**Bola3, BolA family member 3 in Rattus norvegicus**

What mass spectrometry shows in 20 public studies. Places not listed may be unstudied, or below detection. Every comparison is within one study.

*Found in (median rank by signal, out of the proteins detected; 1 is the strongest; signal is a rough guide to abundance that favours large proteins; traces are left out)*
atrial cardiomyocytes | rank 550 of 4400 (1 study)
heart | rank 950 of 4600 (5 studies, 590 to 2900)
left ventricle | rank 1500 of 5400 (1 study)
right ventricle | rank 1700 of 5300 (1 study)
heart left ventricle | rank 1600 of 3300 (3 studies, 910 to 2000)
cardiomyocytes | rank 2000 of 4000 (1 study)
left atrium | rank 2400 of 5600 (1 study)
right atrium | rank 2400 of 5700 (1 study)
hippocampus | rank 3100 of 8000 (3 studies, 3000 to 4200)
bone marrow mesenchymal stromal cells | rank 3200 of 7300 (1 study)
nucleus accumbens | rank 3000 of 4600 (1 study)
INS-1E cells | rank 5300 of 10000 (1 study)
neurointermediate lobe of pituitary | rank 4600 of 7400 (2 studies, 4100 to 5000)

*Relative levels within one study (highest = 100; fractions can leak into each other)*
left ventricle 100, right ventricle 72, right atrium 34, left atrium 33

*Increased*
angiotumoroid (tumor cells plus microvascular fragments) vs microvascular fragment spheroid [angiotumoroids of primary rat breast tumor cells co-cultured with adipose-derived microvascular fragments in low-attachment culture vs spheroids of rat adipose-derived microvascular fragments grown in low-attachment culture]: 1.9x (n=4)

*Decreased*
Tbx18 transduction vs GFP transduction [neonatal rat ventricular myocytes in culture]: 1.5x (n=5)

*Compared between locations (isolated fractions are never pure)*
left atrium vs left ventricle [heart tissue of rats]: 2.7x lower (n=3)
right atrium vs right ventricle [heart tissue of rats]: 2.1x lower (n=3)